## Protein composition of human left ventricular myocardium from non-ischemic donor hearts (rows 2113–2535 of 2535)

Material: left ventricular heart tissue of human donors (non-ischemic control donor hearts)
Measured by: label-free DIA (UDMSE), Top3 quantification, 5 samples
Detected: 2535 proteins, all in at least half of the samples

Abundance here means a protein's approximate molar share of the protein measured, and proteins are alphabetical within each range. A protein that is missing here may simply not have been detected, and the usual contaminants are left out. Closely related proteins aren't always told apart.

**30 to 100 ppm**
ABCA4 Retinal-specific phospholipid-transporting ATPase ABCA4
ABCC11 ATP-binding cassette sub-family C member 11
ACACA Acetyl-CoA carboxylase 1
ADCY10 Adenylate cyclase type 10
AFF2 AF4/FMR2 family member 2
AFM Afamin
AKAP12 A-kinase anchor protein 12
ALG13 UDP-N-acetylglucosamine transferase subunit ALG13
ALPK3 Alpha-protein kinase 3
ANKRD18A Ankyrin repeat domain-containing protein 18A
ANKRD36 Ankyrin repeat domain-containing protein 36A
ANP32B Acidic leucine-rich nuclear phosphoprotein 32 family member B
APRT Adenine phosphoribosyltransferase
ARPC3 Actin-related protein 2/3 complex subunit 3
ASPH Aspartyl/asparaginyl beta-hydroxylase
C11orf54 Ester hydrolase C11orf54
C7 Complement component C7
CABIN1 Calcineurin-binding protein cabin-1
CACNA2D1 Voltage-dependent calcium channel subunit alpha-2/delta-1
CD163 Scavenger receptor cysteine-rich type 1 protein M130
CDC42BPB Serine/threonine-protein kinase MRCK beta
CEP135 Centrosomal protein of 135 kDa
CES1 Liver carboxylesterase 1
CHAF1A Chromatin assembly factor 1 subunit A
CNN3 Calponin-3
COLEC12 Collectin-12
COPB1 Coatomer subunit beta
COPB2 Coatomer subunit beta'
CTTNBP2 Cortactin-binding protein 2
CUL3 Cullin-3
CUL4A Cullin-4A
DBNL Drebrin-like protein
DENND5A DENN domain-containing protein 5A
DHRS4 Dehydrogenase/reductase SDR family member 4
DNAI7 Dynein axonemal intermediate chain 7
DNAJB4 DnaJ homolog subfamily B member 4
DNM2 Dynamin-2
DOCK9 Dedicator of cytokinesis protein 9
DUOX2 Dual oxidase 2
DUT Deoxyuridine 5'-triphosphate nucleotidohydrolase, mitochondrial
ECSIT Evolutionarily conserved signaling intermediate in Toll pathway, mitochondrial
EFCAB6 EF-hand calcium-binding domain-containing protein 6
EIF3I Eukaryotic translation initiation factor 3 subunit I
EP400 E1A-binding protein p400
EPB41 Protein 4.1
EPB41L1 Band 4.1-like protein 1
EPB41L2 Band 4.1-like protein 2
EPHB1 Ephrin type-B receptor 1
EPHX2 Bifunctional epoxide hydrolase 2
FAM184B Protein FAM184B
FANCM Fanconi anemia group M protein
FBLN1 Fibulin-1
FMNL1 Formin-like protein 1
GLUD2 Glutamate dehydrogenase 2, mitochondrial
GLYATL1 Glycine N-acyltransferase-like protein 1
GNA11 Guanine nucleotide-binding protein subunit alpha-11
GNAO1 Guanine nucleotide-binding protein G(o) subunit alpha
GOLGA1 Golgin subfamily A member 1
GON4L GON-4-like protein
H1-5 Histone H1.5
H2BC1 Histone H2B type 1-A
HBE1 Hemoglobin subunit epsilon
HELZ2 3'-5' exoribonuclease HELZ2
HERC1 Probable E3 ubiquitin-protein ligase HERC1
HSP90AA2P Heat shock protein HSP 90-alpha A2
IARS1 Isoleucine--tRNA ligase, cytoplasmic
IBA57 Iron-sulfur cluster assembly factor IBA57, mitochondrial
IFT88 Intraflagellar transport protein 88 homolog
IGHV3-23 Immunoglobulin heavy variable 3-23
IGHV3-30 Immunoglobulin heavy variable 3-30
IGLV1-47 Immunoglobulin lambda variable 1-47
INF2 Inverted formin-2
ISCU Iron-sulfur cluster assembly enzyme ISCU
ITIH3 Inter-alpha-trypsin inhibitor heavy chain H3
JCAD Junctional cadherin 5-associated protein
KDM5D Lysine-specific demethylase 5D
KIF4A Chromosome-associated kinesin KIF4A
LCN2 Neutrophil gelatinase-associated lipocalin
LDHAL6A L-lactate dehydrogenase A-like 6A
LIMCH1 LIM and calponin homology domains-containing protein 1
LMAN2 Vesicular integral-membrane protein VIP36
LRPAP1 Alpha-2-macroglobulin receptor-associated protein
LTF Lactotransferrin
MALRD1 MAM and LDL-receptor class A domain-containing protein 1
MAP4K4 Mitogen-activated protein kinase kinase kinase kinase 4
MAP7D1 MAP7 domain-containing protein 1
MAPRE1 Microtubule-associated protein RP/EB family member 1
MAPT Microtubule-associated protein tau
MAT2A S-adenosylmethionine synthase isoform type-2
MCM3AP Germinal-center associated nuclear protein
MMAB Corrinoid adenosyltransferase MMAB
MXRA5 Matrix-remodeling-associated protein 5
MYO1A Unconventional myosin-Ia
MYO3A Myosin-IIIa
MYOF Myoferlin
NAA15 N-alpha-acetyltransferase 15, NatA auxiliary subunit
NHSL1 NHS-like protein 1
NME1 Nucleoside diphosphate kinase A
NOL8 Nucleolar protein 8
NQO2 Ribosyldihydronicotinamide dehydrogenase [quinone]
OPA3 Optic atrophy 3 protein
OPTN Optineurin
PABPC1 Polyadenylate-binding protein 1
PARP1 Poly [ADP-ribose] polymerase 1
PCM1 Pericentriolar material 1 protein
PIKFYVE 1-phosphatidylinositol 3-phosphate 5-kinase
PNP Purine nucleoside phosphorylase
POGZ Pogo transposable element with ZNF domain
POLE DNA polymerase epsilon catalytic subunit A
POLN DNA polymerase nu
POR NADPH--cytochrome P450 reductase
POSTN Periostin
PPFIA1 Liprin-alpha-1
PPFIA3 Liprin-alpha-3
PPIAL4D Peptidyl-prolyl cis-trans isomerase A-like 4D
PPID Peptidyl-prolyl cis-trans isomerase D
PPP1R12C Protein phosphatase 1 regulatory subunit 12C
PRRC2B Protein PRRC2B
PSMD14 26S proteasome non-ATPase regulatory subunit 14
PTPRD Receptor-type tyrosine-protein phosphatase delta
PYGL Glycogen phosphorylase, liver form
RAB3GAP1 Rab3 GTPase-activating protein catalytic subunit
RGL1 Ral guanine nucleotide dissociation stimulator-like 1
RIMBP3B RIMS-binding protein 3B
RPL7A Large ribosomal subunit protein eL8
RPS18 Small ribosomal subunit protein uS13
RPS7 Small ribosomal subunit protein eS7
RPTOR Regulatory-associated protein of mTOR
RUVBL1 RuvB-like 1
SAA2 Serum amyloid A-2 protein
SAMHD1 Deoxynucleoside triphosphate triphosphohydrolase SAMHD1
SCN1A Sodium channel protein type 1 subunit alpha
SMARCA2 SWI/SNF-related matrix-associated actin-dependent regulator of chromatin subfamily A member 2
SNRNP200 U5 small nuclear ribonucleoprotein 200 kDa helicase
SNRPE Small nuclear ribonucleoprotein E
SORD Sorbitol dehydrogenase
TACO1 Translational activator of cytochrome c oxidase 1
TAOK3 Serine/threonine-protein kinase TAO3
TARS1 Threonine--tRNA ligase 1, cytoplasmic
TCERG1 Transcription elongation regulator 1
TNNT1 Troponin T, slow skeletal muscle
TOM1 Target of Myb1 membrane trafficking protein
TONSL Tonsoku-like protein
TRIM54 Tripartite motif-containing protein 54
TRIM55 Tripartite motif-containing protein 55
TSGA10 Testis-specific gene 10 protein
TUBGCP5 Gamma-tubulin complex component 5
TUT4 Terminal uridylyltransferase 4
TXLNGY Putative gamma-taxilin 2
UBXN6 UBX domain-containing protein 6
WDR81 WD repeat-containing protein 81
WFS1 Wolframin
ZNF292 Zinc finger protein 292
ZNFX1 NFX1-type zinc finger-containing protein 1

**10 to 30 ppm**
A2ML1 Alpha-2-macroglobulin-like protein 1
ABCB1 ATP-dependent translocase ABCB1
ABI3BP Target of Nesh-SH3
ACTR1B Beta-centractin
ADAMTS12 A disintegrin and metalloproteinase with thrombospondin motifs 12
ADCY9 Adenylate cyclase type 9
ADK Adenosine kinase
AFG2A ATPase family gene 2 protein homolog A
AGPS Alkyldihydroxyacetonephosphate synthase, peroxisomal
AKR1C2 Aldo-keto reductase family 1 member C2
ALDOB Fructose-bisphosphate aldolase B
ANK1 Ankyrin-1
ANKRD20A1 Ankyrin repeat domain-containing protein 20A1
ANO1 Anoctamin-1
AP3D1 AP-3 complex subunit delta-1
APAF1 Apoptotic protease-activating factor 1
APOC3 Apolipoprotein C-III
APOE Apolipoprotein E
ARAP2 Arf-GAP with Rho-GAP domain, ANK repeat and PH domain-containing protein 2
ARF4 ADP-ribosylation factor 4
ARHGAP5 Rho GTPase-activating protein 5
ARPC1B Actin-related protein 2/3 complex subunit 1B
ASXL3 Putative Polycomb group protein ASXL3
ATR Serine/threonine-protein kinase ATR
BAHCC1 BAH and coiled-coil domain-containing protein 1
BLTP3B Bridge-like lipid transfer protein family member 3B
BRD4 Bromodomain-containing protein 4
BTF3 Transcription factor BTF3
BUB1B Mitotic checkpoint serine/threonine-protein kinase BUB1 beta
C4orf54 Uncharacterized protein C4orf54
C5 Complement C5
C6 Complement component C6
C6orf132 Uncharacterized protein C6orf132
C8A Complement component C8 alpha chain
C8B Complement component C8 beta chain
CACNA1B Voltage-dependent N-type calcium channel subunit alpha-1B
CACNA1H Voltage-dependent T-type calcium channel subunit alpha-1H
CAD Multifunctional protein CAD
CAGE1 Cancer-associated gene 1 protein
CAND1 Cullin-associated NEDD8-dissociated protein 1
CARD10 Caspase recruitment domain-containing protein 10
CATIP Ciliogenesis-associated TTC17-interacting protein
CCDC30 Coiled-coil domain-containing protein 30
CCDC39 Coiled-coil domain-containing protein 39
CEP170 Centrosomal protein of 170 kDa
CFHR1 Complement factor H-related protein 1
CFI Complement factor I
CHD1 Chromodomain-helicase-DNA-binding protein 1
CKMT1A Creatine kinase U-type, mitochondrial
CLASP2 CLIP-associating protein 2
CLCA4 Calcium-activated chloride channel regulator 4
CLIC2 Chloride intracellular channel protein 2
CLIP2 CAP-Gly domain-containing linker protein 2
COL5A3 Collagen alpha-3(V) chain
COPG1 Coatomer subunit gamma-1
CORO1A Coronin-1A
CSMD3 CUB and sushi domain-containing protein 3
CSNK2A2 Casein kinase II subunit alpha'
CTAGE1 cTAGE family member 2
CTAGE9 cTAGE family member 9
CTSG Cathepsin G
CUX2 Homeobox protein cut-like 2
CYBB NADPH oxidase 2
DAAM2 Disheveled-associated activator of morphogenesis 2
DDX46 Probable ATP-dependent RNA helicase DDX46
DIAPH1 Protein diaphanous homolog 1
DIAPH3 Protein diaphanous homolog 3
DLG5 Disks large homolog 5
DLGAP3 Disks large-associated protein 3
DNAJB1 DnaJ homolog subfamily B member 1
DNAJB11 DnaJ homolog subfamily B member 11
DNM1 Dynamin-1
DOCK2 Dedicator of cytokinesis protein 2
DYNC1LI2 Cytoplasmic dynein 1 light intermediate chain 2
ECHDC1 Ethylmalonyl-CoA decarboxylase
EFTUD2 116 kDa U5 small nuclear ribonucleoprotein component
EHBP1L1 EH domain-binding protein 1-like protein 1
EHD3 EH domain-containing protein 3
EIF2AK4 eIF-2-alpha kinase GCN2
EIF2B3 Translation initiation factor eIF2B subunit gamma
EIF4A3 Eukaryotic initiation factor 4A-III
ELANE Neutrophil elastase
EMC2 ER membrane protein complex subunit 2
EML5 Echinoderm microtubule-associated protein-like 5
EP300 Histone acetyltransferase p300
EPB41L3 Band 4.1-like protein 3
ERC2 ERC protein 2
ERICH3 Glutamate-rich protein 3
EVC2 Limbin
EYS Protein eyes shut homolog
FBLN5 Fibulin-5
FMN1 Formin-1
FREM2 FRAS1-related extracellular matrix protein 2
FTSJ3 pre-rRNA 2'-O-ribose RNA methyltransferase FTSJ3
GAPDHS Glyceraldehyde-3-phosphate dehydrogenase, testis-specific
GNAT1 Guanine nucleotide-binding protein G(t) subunit alpha-1
GRIA2 Glutamate receptor 2
H1-3 Histone H1.3
HDLBP Vigilin
HIVEP2 Transcription factor HIVEP2
HLA-A HLA class I histocompatibility antigen, A alpha chain
HLA-B HLA class I histocompatibility antigen, B alpha chain
HSP90AA4P Putative heat shock protein HSP 90-alpha A4
HSP90AA5P Putative heat shock protein HSP 90-alpha A5
HSPA4L Heat shock 70 kDa protein 4L
IGHA2 Immunoglobulin heavy constant alpha 2
IGHV3-15 Immunoglobulin heavy variable 3-15
IGKV3-20 Immunoglobulin kappa variable 3-20
IGKV3D-20 Immunoglobulin kappa variable 3D-20
IQGAP3 Ras GTPase-activating-like protein IQGAP3
JARID2 Protein Jumonji
JCHAIN Immunoglobulin J chain
KCNB2 Potassium voltage-gated channel subfamily B member 2
KDM5C Lysine-specific demethylase 5C
KHDRBS1 KH domain-containing, RNA-binding, signal transduction-associated protein 1
KIAA0319 Dyslexia-associated protein KIAA0319
KIAA0586 Protein TALPID3
KIF18A Kinesin-like protein KIF18A
KIF1A Kinesin-like protein KIF1A
LEMD3 Inner nuclear membrane protein Man1
LRRIQ1 Leucine-rich repeat- and IQ domain-containing protein 1
LRRK2 Leucine-rich repeat serine/threonine-protein kinase 2
LUZP1 Leucine zipper protein 1
LYZ Lysozyme C
MAGI3 Membrane-associated guanylate kinase, WW and PDZ domain-containing protein 3
MAP2K3 Dual specificity mitogen-activated protein kinase kinase 3
MAP3K15 Mitogen-activated protein kinase kinase kinase 15
MCM2 DNA replication licensing factor MCM2
MCM3 DNA replication licensing factor MCM3
MCPH1 Microcephalin
MECR Enoyl-[acyl-carrier-protein] reductase, mitochondrial
MMRN1 Multimerin-1
MMS19 MMS19 nucleotide excision repair protein homolog
MORC4 MORC family CW-type zinc finger protein 4
MPO Myeloperoxidase
MTREX Exosome RNA helicase MTR4
MYL5 Myosin light chain 5
MYO1F Unconventional myosin-If
MYO5B Unconventional myosin-Vb
NCKAP1 Nck-associated protein 1
NMT1 Glycylpeptide N-tetradecanoyltransferase 1
NONO Non-POU domain-containing octamer-binding protein
NSUN2 RNA cytosine C(5)-methyltransferase NSUN2
NUCB1 Nucleobindin-1
NUP214 Nuclear pore complex protein Nup214
NVL Nuclear valosin-containing protein-like
ODAD2 Outer dynein arm-docking complex subunit 2
PCBD2 Pterin-4-alpha-carbinolamine dehydratase 2
PDE6A Rod cGMP-specific 3',5'-cyclic phosphodiesterase subunit alpha
PDLIM7 PDZ and LIM domain protein 7
PEAK1 Inactive tyrosine-protein kinase PEAK1
PGAM4 Probable phosphoglycerate mutase 4
PGM2 Phosphopentomutase
PHF14 PHD finger protein 14
PICALM Phosphatidylinositol-binding clathrin assembly protein
PLEKHG4B Pleckstrin homology domain-containing family G member 4B
PLEKHH2 Pleckstrin homology domain-containing family H member 2
PLTP Phospholipid transfer protein
PNPT1 Polyribonucleotide nucleotidyltransferase 1, mitochondrial
PON1 Serum paraoxonase/arylesterase 1
PPIAL4C Peptidyl-prolyl cis-trans isomerase A-like 4C
PPP2CB Serine/threonine-protein phosphatase 2A catalytic subunit beta isoform
PPP4R4 Serine/threonine-protein phosphatase 4 regulatory subunit 4
PRPH Peripherin
PSMD13 26S proteasome non-ATPase regulatory subunit 13
PTPN11 Tyrosine-protein phosphatase non-receptor type 11
PTPN23 Tyrosine-protein phosphatase non-receptor type 23
PXDNL Probable oxidoreductase PXDNL
RAB35 Ras-related protein Rab-35
RAB43 Ras-related protein Rab-43
RALA Ras-related protein Ral-A
RASAL2 Ras GTPase-activating protein nGAP
RASGRP1 RAS guanyl-releasing protein 1
RB1CC1 RB1-inducible coiled-coil protein 1
RBL2 Retinoblastoma-like protein 2
RHOG Rho-related GTP-binding protein RhoG
RIMS2 Regulating synaptic membrane exocytosis protein 2
RSF1 Remodeling and spacing factor 1
SAMD9 Sterile alpha motif domain-containing protein 9
SBF2 Myotubularin-related protein 13
SDK2 Protein sidekick-2
SEPTIN11 Septin-11
SERPIND1 Heparin cofactor 2
SF3A3 Splicing factor 3A subunit 3
SHANK3 SH3 and multiple ankyrin repeat domains protein 3
SIPA1L1 Signal-induced proliferation-associated 1-like protein 1
SIX6OS1 Protein SIX6OS1
SKIDA1 SKI/DACH domain-containing protein 1
SKIL Ski-like protein
SLC2A1 Solute carrier family 2, facilitated glucose transporter member 1
SLC4A1 Band 3 anion transport protein
SMARCA4 SWI/SNF-related matrix-associated actin-dependent regulator of chromatin subfamily A member 4
SMARCA5 SWI/SNF-related matrix-associated actin-dependent regulator of chromatin subfamily A member 5
SMG6 Telomerase-binding protein EST1A
SPAG1 Sperm-associated antigen 1
SPATA20 Spermatogenesis-associated protein 20
SPATA31H1 Spermatogenesis-associated protein 31H1
SRCAP Helicase SRCAP
SRRM2 Serine/arginine repetitive matrix protein 2
STK39 STE20/SPS1-related proline-alanine-rich protein kinase
STMN1 Stathmin
STYXL2 Serine/threonine/tyrosine-interacting-like protein 2
TDRD12 Putative ATP-dependent RNA helicase TDRD12
TEC Tyrosine-protein kinase Tec
TET2 Methylcytosine dioxygenase TET2
THOC2 THO complex subunit 2
TICRR Treslin
TMTC3 Protein O-mannosyl-transferase TMTC3
TRAK2 Trafficking kinesin-binding protein 2
TRIP12 E3 ubiquitin-protein ligase TRIP12
TRPS1 Zinc finger transcription factor Trps1
UBE4B Ubiquitin conjugation factor E4 B
UBQLN4 Ubiquilin-4
UBR2 E3 ubiquitin-protein ligase UBR2
UNC13B Protein unc-13 homolog B
UPF2 Regulator of nonsense transcripts 2
USP25 Ubiquitin carboxyl-terminal hydrolase 25
UTP14C U3 small nucleolar RNA-associated protein 14 homolog C
VWA8 von Willebrand factor A domain-containing protein 8
VWF von Willebrand factor
WIZ Protein Wiz
WNK1 Serine/threonine-protein kinase WNK1
WWC2 Protein WWC2
YLPM1 YLP motif-containing protein 1
ZNF469 Zinc finger protein 469

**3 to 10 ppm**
ADNP Activity-dependent neuroprotector homeobox protein
ALDH1A2 Retinal dehydrogenase 2
ANKRD27 Ankyrin repeat domain-containing protein 27
ATP2B1 Plasma membrane calcium-transporting ATPase 1
ATP6V1H V-type proton ATPase subunit H
ATP8B2 Phospholipid-transporting ATPase ID
BRWD3 Bromodomain and WD repeat-containing protein 3
CADPS2 Calcium-dependent secretion activator 2
CCDC102A Coiled-coil domain-containing protein 102A
CELSR1 Cadherin EGF LAG seven-pass G-type receptor 1
DIP2C Disco-interacting protein 2 homolog C
DZIP1 Cilium assembly protein DZIP1
EXOC6B Exocyst complex component 6B
FERMT3 Fermitin family homolog 3
GNAI1 Guanine nucleotide-binding protein G(i) subunit alpha-1
KIF1B Kinesin-like protein KIF1B
MYO1D Unconventional myosin-Id
OTUD7A OTU domain-containing protein 7A
PGLYRP2 N-acetylmuramoyl-L-alanine amidase
PI4KA Phosphatidylinositol 4-kinase alpha
PNMA6F Paraneoplastic antigen Ma6F
POLR2A DNA-directed RNA polymerase II subunit RPB1
QRICH2 Glutamine-rich protein 2
RAB3D Ras-related protein Rab-3D
RABEP1 Rab GTPase-binding effector protein 1
RBM6 RNA-binding protein 6
SBNO2 Protein strawberry notch homolog 2
SEPTIN6 Septin-6
SLTM SAFB-like transcription modulator
SYNGAP1 Ras/Rap GTPase-activating protein SynGAP
SYTL2 Synaptotagmin-like protein 2
TAOK2 Serine/threonine-protein kinase TAO2
TBC1D8 TBC1 domain family member 8
TNKS2 Poly [ADP-ribose] polymerase tankyrase-2
TOGARAM1 TOG array regulator of axonemal microtubules protein 1
ZEB1 Zinc finger E-box-binding homeobox 1
ZNF532 Zinc finger protein 532

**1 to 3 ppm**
ANKRD12 Ankyrin repeat domain-containing protein 12
ATP8A1 Phospholipid-transporting ATPase IA
BTAF1 TATA-binding protein-associated factor 172
CHD9 Chromodomain-helicase-DNA-binding protein 9
HBG1 Hemoglobin subunit gamma-1
HLA-C HLA class I histocompatibility antigen, C alpha chain
SYNE3 Nesprin-3